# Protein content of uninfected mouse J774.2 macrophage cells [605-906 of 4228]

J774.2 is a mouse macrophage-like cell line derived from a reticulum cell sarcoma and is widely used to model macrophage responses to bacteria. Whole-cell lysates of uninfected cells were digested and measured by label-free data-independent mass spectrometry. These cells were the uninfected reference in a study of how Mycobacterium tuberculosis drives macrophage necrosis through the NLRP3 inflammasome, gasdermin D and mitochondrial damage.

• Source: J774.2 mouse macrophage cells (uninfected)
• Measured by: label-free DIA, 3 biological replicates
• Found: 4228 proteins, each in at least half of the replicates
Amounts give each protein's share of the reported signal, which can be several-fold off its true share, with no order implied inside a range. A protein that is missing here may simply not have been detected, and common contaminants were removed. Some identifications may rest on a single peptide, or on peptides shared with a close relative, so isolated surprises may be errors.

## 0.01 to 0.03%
• Abcf1 – ATP-binding cassette sub-family F member 1
• Abi1 – Abl interactor 1
• Abracl – Costars family protein ABRACL
• Acadl – Long-chain specific acyl-CoA dehydrogenase, mitochondrial
• Acat1 – Acetyl-CoA acetyltransferase, mitochondrial
• Actl6a – Actin-like protein 6A
• Adh5 – Alcohol dehydrogenase class-3
• Aldh18a1 – Delta-1-pyrroline-5-carboxylate synthase
• Alyref – THO complex subunit 4
• Ampd2 – AMP deaminase 2
• Anp32a – Acidic leucine-rich nuclear phosphoprotein 32 family member A
• Ap2b1 – AP-2 complex subunit beta
• Ap2m1 – AP-2 complex subunit mu
• Apbb1ip – Amyloid beta A4 precursor protein-binding family B member 1-interacting protein
• Arcn1 – Coatomer subunit delta
• Arf1 – ADP-ribosylation factor 1
• Arf5 – ADP-ribosylation factor 5
• Arhgef2 – Rho guanine nucleotide exchange factor 2
• Arpc5l – Actin-related protein 2/3 complex subunit 5-like protein
• Asah1 – Acid ceramidase
• Atp1b3 – Sodium/potassium-transporting ATPase subunit beta-3
• Atp2a2 – Sarcoplasmic/endoplasmic reticulum calcium ATPase 2
• Atp5f1e – ATP synthase F(1) complex subunit epsilon, mitochondrial
• Atp5mg – ATP synthase F(0) complex subunit g, mitochondrial
• Atp5pb – ATP synthase peripheral stalk subunit b, mitochondrial
• Atp5pf – ATP synthase peripheral stalk subunit F6, mitochondrial
• Banf1 – Barrier-to-autointegration factor
• Bax – Apoptosis regulator BAX
• Bola2 – BolA-like protein 2
• Btf3 – Transcription factor BTF3
• Bzw2 – eIF5-mimic protein 1
• Cad – Multifunctional protein CAD
• Camk1 – Calcium/calmodulin-dependent protein kinase type 1
• Cand1 – Cullin-associated NEDD8-dissociated protein 1
• Cars1 – Cysteine--tRNA ligase, cytoplasmic
• Ccdc60 – Coiled-coil domain-containing protein 60
• Cdc5l – Cell division cycle 5-like protein
• Cdk1 – Cyclin-dependent kinase 1
• Cdv3 – Protein CDV3
• Celf2 – CUGBP Elav-like family member 2
• Chd4 – Chromodomain-helicase-DNA-binding protein 4
• Coa3 – Cytochrome c oxidase assembly factor 3 homolog, mitochondrial
• Copg1 – Coatomer subunit gamma-1
• Copz1 – Coatomer subunit zeta-1
• Crip1 – Cysteine-rich protein 1
• Csde1 – Cold shock domain-containing protein E1
• Ctnnd1 – Catenin delta-1
• Cyb5r3 – NADH-cytochrome b5 reductase 3
• Cyfip1 – Cytoplasmic FMR1-interacting protein 1
• Dcps – m7GpppX diphosphatase
• Ddi2 – Protein DDI1 homolog 2
• Ddx1 – ATP-dependent RNA helicase DDX1
• Ddx19a – ATP-dependent RNA helicase DDX19A
• Dhfr – Dihydrofolate reductase
• Dhx15 – ATP-dependent RNA helicase DHX15
• Dlat – Dihydrolipoyllysine-residue acetyltransferase component of pyruvate dehydrogenase complex, mitochondrial
• Dnaja2 – DnaJ homolog subfamily A member 2
• Dnajc8 – DnaJ homolog subfamily C member 8
• Dnm2 – Dynamin-2
• Dnmt1 – DNA (cytosine-5)-methyltransferase 1
• Dpy30 – Protein dpy-30 homolog
• Drg1 – Developmentally-regulated GTP-binding protein 1
• Ehd1 – EH domain-containing protein 1
• Eif1ax – Eukaryotic translation initiation factor 1A, X-chromosomal
• Eif2a – Eukaryotic translation initiation factor 2A
• Eif3b – Eukaryotic translation initiation factor 3 subunit B
• Eif3d – Eukaryotic translation initiation factor 3 subunit D
• Eif3e – Eukaryotic translation initiation factor 3 subunit E
• Eif3g – Eukaryotic translation initiation factor 3 subunit G
• Eif3i – Eukaryotic translation initiation factor 3 subunit I
• Eif4a3 – Eukaryotic initiation factor 4A-III
• Eif4e – Eukaryotic translation initiation factor 4E
• Eloc – Elongin-C
• Eno3 – Beta-enolase
• Far1 – Fatty acyl-CoA reductase 1
• Farsa – Phenylalanine--tRNA ligase alpha subunit
• Farsb – Phenylalanine--tRNA ligase beta subunit
• Fbl – rRNA 2'-O-methyltransferase fibrillarin
• Fh – Fumarate hydratase, mitochondrial
• Fnbp1 – Formin-binding protein 1
• Fubp1 – Far upstream element-binding protein 1
• Fyb1 – FYN-binding protein 1
• Galk1 – Galactokinase
• Gclm – Glutamate--cysteine ligase regulatory subunit
• Gigyf1 – GRB10-interacting GYF protein 1
• Gmps – GMP synthase [glutamine-hydrolyzing]
• Gnpda1 – Glucosamine-6-phosphate deaminase 1
• Gpr84 – G-protein coupled receptor 84
• Grb2 – Growth factor receptor-bound protein 2
• Gspt1 – Eukaryotic peptide chain release factor GTP-binding subunit ERF3A
• Gusb – Beta-glucuronidase
• Hadh – Hydroxyacyl-coenzyme A dehydrogenase, mitochondrial
• Hars1 – Histidine--tRNA ligase, cytoplasmic
• Hcfc1 – Host cell factor 1
• Hectd3 – E3 ubiquitin-protein ligase HECTD3
• Hexb – Beta-hexosaminidase subunit beta
• Hk1 – Hexokinase-1
• Hk2 – Hexokinase-2
• Hm13 – Signal peptide peptidase
• Hmgb3 – High mobility group protein B3
• Hmgcl – Hydroxymethylglutaryl-CoA lyase, mitochondrial
• Hnrnpa0 – Heterogeneous nuclear ribonucleoprotein A0
• Hp1bp3 – Heterochromatin protein 1-binding protein 3
• Hsd17b12 – Very-long-chain 3-oxoacyl-CoA reductase
• Hsd17b4 – Peroxisomal multifunctional enzyme type 2
• Hspbp1 – Hsp70-binding protein 1
• Hypk – Huntingtin-interacting protein K
• Ide – Insulin-degrading enzyme
• Idh1 – Isocitrate dehydrogenase [NADP] cytoplasmic
• Idh3g – Isocitrate dehydrogenase [NAD] subunit gamma 1, mitochondrial
• Ifi30 – Gamma-interferon-inducible lysosomal thiol reductase
• Igf2bp3 – Insulin-like growth factor 2 mRNA-binding protein 3
• Ilf3 – Interleukin enhancer-binding factor 3
• Immt – MICOS complex subunit Mic60
• Impa1 – Inositol monophosphatase 1
• Inpp5d – Phosphatidylinositol 3,4,5-trisphosphate 5-phosphatase 1
• Ipo7 – Importin-7
• Isyna1 – Inositol-3-phosphate synthase 1
• Itgb1 – Integrin beta-1
• Itpa – Inosine triphosphate pyrophosphatase
• Kars1 – Lysine--tRNA ligase
• Kbtbd3 – Kelch repeat and BTB domain-containing protein 3
• Kif5b – Kinesin-1 heavy chain
• Kpna2 – Importin subunit alpha-1
• Kpna3 – Importin subunit alpha-4
• Lamp1 – Lysosome-associated membrane glycoprotein 1
• Lsm2 – U6 snRNA-associated Sm-like protein LSm2
• Luc7l2 – Putative RNA-binding protein Luc7-like 2
• Mad2l1 – Mitotic spindle assembly checkpoint protein MAD2A
• Map2k1 – Dual specificity mitogen-activated protein kinase kinase 1
• Mapk1 – Mitogen-activated protein kinase 1
• Mapk3 – Mitogen-activated protein kinase 3
• Mapre1 – Microtubule-associated protein RP/EB family member 1
• Mars1 – Methionine--tRNA ligase, cytoplasmic
• Mat2a – S-adenosylmethionine synthase isoform type-2
• Mcm7 – DNA replication licensing factor MCM7
• Metap2 – Methionine aminopeptidase 2
• Mki67 – Proliferation marker protein Ki-67
• Mob1b/Mob1a – MOB kinase activator 1B
• Mrpl12 – Large ribosomal subunit protein bL12m
• Mrto4 – mRNA turnover protein 4 homolog
• Msh6 – DNA mismatch repair protein Msh6
• Mvd – Diphosphomevalonate decarboxylase
• Mvp – Major vault protein
• Mydgf – Myeloid-derived growth factor
• Myef2 – Myelin expression factor 2
• Myg1 – MYG1 exonuclease
• Naa50 – N-alpha-acetyltransferase 50
• Napg – Gamma-soluble NSF attachment protein
• Ncf1 – Neutrophil cytosol factor 1
• Nckap1l – Nck-associated protein 1-like
• Nes – Nestin
• Niban1 – Protein Niban 1
• Niban2 – Protein Niban 2
• Nop2 – 28S rRNA (cytosine-C(5))-methyltransferase
• Nsfl1c – NSFL1 cofactor p47
• Nsun2 – RNA cytosine C(5)-methyltransferase NSUN2
• Nudc – Nuclear migration protein nudC
• Nudcd2 – NudC domain-containing protein 2
• Nudt21 – Cleavage and polyadenylation specificity factor subunit 5
• Nup93 – Nuclear pore complex protein Nup93
• Oas1a – 2'-5'-oligoadenylate synthase 1A
• Otub1 – Ubiquitin thioesterase OTUB1
• Pacsin2 – Protein kinase C and casein kinase substrate in neurons protein 2
• Pafah1b1 – Platelet-activating factor acetylhydrolase IB subunit beta
• Pafah1b2 – Platelet-activating factor acetylhydrolase IB subunit alpha2
• Pak2 – Serine/threonine-protein kinase PAK 2
• Pals2 – Protein PALS2
• Park7 – Parkinson disease protein 7 homolog
• Pbdc1 – Protein PBDC1
• Pcnp – PEST proteolytic signal-containing nuclear protein
• Pdap1 – 28 kDa heat- and acid-stable phosphoprotein
• Pdcd5 – Programmed cell death protein 5
• Pdhb – Pyruvate dehydrogenase E1 component subunit beta, mitochondrial
• Pdlim5 – PDZ and LIM domain protein 5
• Pfas – Phosphoribosylformylglycinamidine synthase
• Pfdn1 – Prefoldin subunit 1
• Pfdn2 – Prefoldin subunit 2
• Pfdn5 – Prefoldin subunit 5
• Pfdn6 – Prefoldin subunit 6
• Pfkl – ATP-dependent 6-phosphofructokinase, liver type
• Pfkp – ATP-dependent 6-phosphofructokinase, platelet type
• Pgrmc1 – Membrane-associated progesterone receptor component 1
• Pin4 – Peptidyl-prolyl cis-trans isomerase NIMA-interacting 4
• Pitpna – Phosphatidylinositol transfer protein alpha isoform
• Pld4 – 5'-3' exonuclease PLD4
• Plec – Plectin
• Plek – Pleckstrin
• Pnp – Purine nucleoside phosphorylase
• Polr2b – DNA-directed RNA polymerase II subunit RPB2
• Ppp1r7 – Protein phosphatase 1 regulatory subunit 7
• Prep – Prolyl endopeptidase
• Prmt1 – Protein arginine N-methyltransferase 1
• Prpf8 – Pre-mRNA-processing-splicing factor 8
• Psma2 – Proteasome subunit alpha type-2
• Psmb2 – Proteasome subunit beta type-2
• Psmb3 – Proteasome subunit beta type-3
• Psmb4 – Proteasome subunit beta type-4
• Psmb7 – Proteasome subunit beta type-7
• Psmc4 – 26S proteasome regulatory subunit 6B
• Psmc5 – 26S proteasome regulatory subunit 8
• Psmc6 – 26S proteasome regulatory subunit 10B
• Psmd1 – 26S proteasome non-ATPase regulatory subunit 1
• Psmd12 – 26S proteasome non-ATPase regulatory subunit 12
• Psmd13 – 26S proteasome non-ATPase regulatory subunit 13
• Psmd2 – 26S proteasome non-ATPase regulatory subunit 2
• Psmd3 – 26S proteasome non-ATPase regulatory subunit 3
• Psme3 – Proteasome activator complex subunit 3
• Ptgs1 – Prostaglandin G/H synthase 1
• Ptpa – Serine/threonine-protein phosphatase 2A activator
• Pycard – Apoptosis-associated speck-like protein containing a CARD
• Pycr1 – Pyrroline-5-carboxylate reductase 1, mitochondrial
• Pycr2 – Pyrroline-5-carboxylate reductase 2
• Qars1 – Glutamine--tRNA ligase
• Qdpr – Dihydropteridine reductase
• R3hcc1l – Coiled-coil domain-containing protein R3HCC1L
• Rab1a – Ras-related protein Rab-1A
• Rab8a – Ras-related protein Rab-8A
• Ralb – Ras-related protein Ral-B
• Raly – RNA-binding protein Raly
• Ranbp3 – Ran-binding protein 3
• Rangap1 – Ran GTPase-activating protein 1
• Rap1b – Ras-related protein Rap-1b
• Rbbp4 – Histone-binding protein RBBP4
• Rbm14 – RNA-binding protein 14
• Rbm17 – Splicing factor 45
• Rbmxl1 – RNA binding motif protein, X-linked-like-1
• Rbpj – Recombining binding protein suppressor of hairless
• Rnf213 – E3 ubiquitin-protein ligase RNF213
• Rpa2 – Replication protein A 32 kDa subunit
• Rpl29 – Large ribosomal subunit protein eL29
• Rpl39 – Large ribosomal subunit protein eL39
• Rps27a – Ubiquitin-ribosomal protein eS31 fusion protein
• Rrbp1 – Ribosome-binding protein 1
• Rsl1d1 – Ribosomal L1 domain-containing protein 1
• Rsu1 – Ras suppressor protein 1
• Rtcb – RNA-splicing ligase RtcB homolog
• RTRAF – RNA transcription, translation and transport factor protein
• S100a11 – Protein S100-A11
• Sar1a – Small COPII coat GTPase SAR1A
• Scly – Selenocysteine lyase
• Scp2 – Sterol carrier protein 2
• Sdha – Succinate dehydrogenase [ubiquinone] flavoprotein subunit, mitochondrial
• Sec22b – Vesicle-trafficking protein SEC22b
• Serbp1 – SERPINE1 mRNA-binding protein 1
• Sf3b1 – Splicing factor 3B subunit 1
• Sh3bgrl3 – SH3 domain-binding glutamic acid-rich-like protein 3
• Skap2 – Src kinase-associated phosphoprotein 2
• Skp1 – S-phase kinase-associated protein 1
• Slc1a5 – Neutral amino acid transporter B(0)
• Slc25a11 – Mitochondrial 2-oxoglutarate/malate carrier protein
• Slc25a13 – Electrogenic aspartate/glutamate antiporter SLC25A13, mitochondrial
• Slc25a24 – Mitochondrial adenyl nucleotide antiporter SLC25A24
• Slc25a3 – Solute carrier family 25 member 3
• Smc2 – Structural maintenance of chromosomes protein 2
• Snrpd1 – Small nuclear ribonucleoprotein Sm D1
• Snrpd2 – Small nuclear ribonucleoprotein Sm D2
• Snx12 – Sorting nexin-12
• Spn – Leukosialin
• Srm – Spermidine synthase
• Srp14 – Signal recognition particle 14 kDa protein
• Srrt – Serrate RNA effector molecule homolog
• Srsf5 – Serine/arginine-rich splicing factor 5
• Ssr4 – Translocon-associated protein subunit delta
• Stap1 – Signal-transducing adaptor protein 1
• Strap – Serine-threonine kinase receptor-associated protein
• Sub1 – Activated RNA polymerase II transcriptional coactivator p15
• Sumo1 – Small ubiquitin-related modifier 1
• Tbca – Tubulin-specific chaperone A
• Thrap3 – Thyroid hormone receptor-associated protein 3
• Thumpd1 – THUMP domain-containing protein 1
• Timm50 – Mitochondrial import inner membrane translocase subunit TIM50
• Tm9sf3 – Transmembrane 9 superfamily member 3
• Tmco1 – Calcium load-activated calcium channel
• Tmed10 – Transmembrane emp24 domain-containing protein 10
• Tmod3 – Tropomodulin-3
• Tomm34 – Mitochondrial import receptor subunit TOM34
• Top1 – DNA topoisomerase 1
• Top2a – DNA topoisomerase 2-alpha
• Tpp2 – Tripeptidyl-peptidase 2
• Tubb6 – Tubulin beta-6 chain
• Twf2 – Twinfilin-2
• Txndc5 – Thioredoxin domain-containing protein 5
• Txnrd1 – Thioredoxin reductase 1, cytoplasmic
• U2surp – U2 snRNP-associated SURP motif-containing protein
• Ube2l3 – Ubiquitin-conjugating enzyme E2 L3
• Ube2m – NEDD8-conjugating enzyme Ubc12
• Uchl5 – Ubiquitin carboxyl-terminal hydrolase isozyme L5
• Ufm1 – Ubiquitin-fold modifier 1
• Uggt1 – UDP-glucose:glycoprotein glucosyltransferase 1
• Uqcrb – Cytochrome b-c1 complex subunit 7
• Uqcrc2 – Cytochrome b-c1 complex subunit 2, mitochondrial
• Usp5 – Ubiquitin carboxyl-terminal hydrolase 5
• Vasp – Vasodilator-stimulated phosphoprotein
• Vat1 – Synaptic vesicle membrane protein VAT-1 homolog
• Vav1 – Proto-oncogene vav
• Vbp1 – Prefoldin subunit 3
• Vps35 – Vacuolar protein sorting-associated protein 35
• Wipf1 – WAS/WASL-interacting protein family member 1
• Xpnpep1 – Xaa-Pro aminopeptidase 1
• Xrn2 – 5'-3' exoribonuclease 2
• Ybx3 – Y-box-binding protein 3